Rattus norvegicus Family with sequence similarity 98, member B (Fam98b)

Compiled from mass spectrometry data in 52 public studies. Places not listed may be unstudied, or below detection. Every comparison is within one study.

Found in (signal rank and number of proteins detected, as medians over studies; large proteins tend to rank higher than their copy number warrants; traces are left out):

colon | no. 340 of 1800 (1 study)
cerebellum molecular layer | no. 650 of 5100 (1 study)
INS-1E cells | no. 970 of 6300 (2 studies, 770 to 1200)
cultured neuronal cells | no. 1100 of 6300 (1 study)
cerebellar white matter | no. 1100 of 4900 (1 study)
glomerulus | no. 1500 of 6200 (1 study)
heart left ventricle | no. 1100 of 3600 (2 studies, 740 to 1500)
submandibular gland | no. 1400 of 4700 (1 study)
kidney | no. 1800 of 7600 (2 studies, 1600 to 2000)
cortical neurons | no. 1400 of 4700 (1 study)
ovary | no. 1000 of 2400 (1 study)
thymus | no. 1400 of 3800 (1 study)
bone marrow mesenchymal stromal cells | no. 1900 of 7300 (1 study)
INS-1 cells | no. 1600 of 5000 (1 study)
heart primordium | no. 2000 of 7200 (1 study)
spinal cord | no. 2100 of 6700 (2 studies, 200 to 3900)
kidney tubules | no. 2000 of 5900 (1 study)
primitive heart tube | no. 2300 of 7100 (1 study)
brain | no. 1600 of 3600 (4 studies, 1500 to 1700)
cerebral cortex | no. 1700 of 3900 (1 study)
cardiomyocyte-neuron co-culture | no. 1400 of 2500 (1 study)
neurointermediate lobe of pituitary | no. 2600 of 7400 (2 studies, 2400 to 2800)
medial amygdala | no. 2000 of 4500 (1 study)
hippocampus | no. 2000 of 4400 (4 studies, 1700 to 2700)
right atrium | no. 2400 of 5700 (1 study)
left atrium | no. 2400 of 5600 (1 study)
RCS cells | no. 2000 of 3400 (1 study)
nucleus accumbens | no. 2600 of 5900 (2 studies, 2100 to 3100)
cardiomyocytes | no. 1800 of 3000 (1 study)
NR8383 cells | no. 2700 of 6000 (1 study)
right ventricle | no. 2500 of 5300 (1 study)
astrocytes | no. 2100 of 3700 (1 study)
liver | no. 2200 of 3700 (5 studies, 1700 to 2400)
oligodendrocyte precursor cells | no. 2200 of 3400 (1 study)
left ventricle | no. 2700 of 5400 (1 study)
frontal cortex | no. 2700 of 4800 (1 study)
neocortex | no. 2200 of 3300 (1 study)
R28 cells | no. 2800 of 4200 (1 study)
heart | no. 3200 of 5500 (4 studies, 2400 to 3900)
spermatids | no. 2900 of 4200 (1 study)

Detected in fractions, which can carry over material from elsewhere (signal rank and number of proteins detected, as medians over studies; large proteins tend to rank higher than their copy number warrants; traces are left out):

INS-1E cells, membranes | no. 620 of 9300 (1 study)
INS-1E cells, nucleus | no. 1500 of 9300 (1 study)
INS-1E cells, cytoplasm | no. 1400 of 6800 (1 study)

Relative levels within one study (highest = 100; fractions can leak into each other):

fractions of INS-1E cells: membranes 100, whole 48, nucleus 45, cytoplasm 41

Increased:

rat INS-1E insulinoma cells; thapsigargin 200 nM (24 h) vs untreated: 1.8× (n=2)
membrane-enriched fraction of rat L6 myoblast cell line differentiated into myotubes; 3 days of differentiation vs undifferentiated myoblasts: 1.8× (n=3)
membrane-enriched fraction of rat L6 myoblast cell line differentiated into myotubes; 7-day myotubes vs undifferentiated myoblasts: 1.9× (n=3)

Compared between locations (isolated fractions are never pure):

Rattus norvegicus INS-1E cells; cytoplasm vs total lysate: 1.5× lower (n=3)
Rattus norvegicus INS-1E cells; membrane fraction vs total lysate: 1.7× higher (n=3)